## MRPL3 (Large ribosomal subunit protein mL44), Saccharomyces cerevisiae [P36516]

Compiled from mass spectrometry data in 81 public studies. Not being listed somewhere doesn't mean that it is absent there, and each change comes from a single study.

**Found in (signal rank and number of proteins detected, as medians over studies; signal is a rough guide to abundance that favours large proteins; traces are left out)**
* cultured cells — rank 1300 of 3400 (62 studies, middle half 960 to 1700)
* colonies — rank 1600 of 2500 (1 study)
* meiotic cells — rank 1700 of 2600 (1 study)

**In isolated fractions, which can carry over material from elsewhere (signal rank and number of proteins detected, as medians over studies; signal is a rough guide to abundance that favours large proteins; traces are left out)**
* cultured cells, mitochondria — rank 250 of 2600 (7 studies, 96 to 410)
* cultured cells, nucleus — rank 520 of 3300 (1 study)
* cultured cells, ribosomes — rank 410 of 1900 (1 study)
* cultured cells, vacuoles — rank 430 of 2100 (1 study)
* cultured cells, 3,000 g pellet — rank 620 of 3900 (1 study)
* cultured cells, chromatin — rank 650 of 4000 (1 study)
* cultured cells, 1,000 g pellet — rank 750 of 3900 (1 study)
* cultured cells, insoluble fraction — rank 920 of 3200 (1 study)
* cultured cells, crude membranes — rank 1000 of 3500 (1 study)

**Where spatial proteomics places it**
* mitochondrion — yeast cells

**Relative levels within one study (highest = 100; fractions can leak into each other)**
* fractions of cultured cells: crude membranes 100, whole 64, carbonate-washed membranes 28, ER membranes, Rtn1 immunoisolation 19
* fractions of cultured cells: 3,000 g pellet 100, 1,000 g pellet 67, 6,000 g pellet 22, 24,000 g pellet 1, down to 12,000 g pellet 1

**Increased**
* ethanol vs glucose as carbon source, wild type — Saccharomyces cerevisiae cells — 2.1x (n=4)

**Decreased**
* 42 °C for 30 min vs 25 °C — Saccharomyces cerevisiae cultures (total lysate) — 3.5x (n=3)
* nitrogen limitation (C/N 50) vs carbon limitation — Saccharomyces cerevisiae chemostat cultures at dilution rate 0.2 per hour — 1.5x (n=2)
* nitrogen limitation (C/N 115) vs carbon limitation — Saccharomyces cerevisiae chemostat cultures at dilution rate 0.2 per hour — 1.9x (n=2)
* 5 h vs 0 h in sporulation medium — diploid SK1 budding yeast cells — 1.6x (n=3)
* 10 h vs 0 h in sporulation medium — diploid SK1 budding yeast cells — 2.1x (n=3)

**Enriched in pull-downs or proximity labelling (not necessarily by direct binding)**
* HA-PUB1 WT pull-down vs background control pull-down — anti-HA pull-downs from Saccharomyces cerevisiae cell lysates — 190x (n=5)
* HA-PUB1 mutant N pull-down vs background control pull-down — anti-HA pull-downs from Saccharomyces cerevisiae cell lysates — 24x (n=5)
* Prp43-TAP pull-down vs untagged control pull-down — TAP pull-downs from Saccharomyces cerevisiae BY4741 cells grown in YPD — quantified only in Prp43-TAP (n=4)
* FLAG-tagged Jlp2 pull-down vs HA-tagged Jlp2 control — anti-FLAG pull-downs from Saccharomyces cerevisiae cells — 12x (n=4)
* Mic60-PA pull-down vs untagged wild-type control — Protein A affinity purifications from Saccharomyces cerevisiae mitochondria — 5.8x (n=4)
* Phb2-FLAG pull-down vs untagged wild-type control, LDS elution — anti-FLAG pull-downs from lysed mitochondria of Saccharomyces cerevisiae — 3.7x (n=3)

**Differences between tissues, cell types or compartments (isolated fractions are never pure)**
* pellet vs supernatant fraction, unstressed — high-speed sedimentation fractions of cross-linked lysate of Saccharomyces cerevisiae cells expressing Myc-tagged Tpk3 — 1.7x higher (n=3)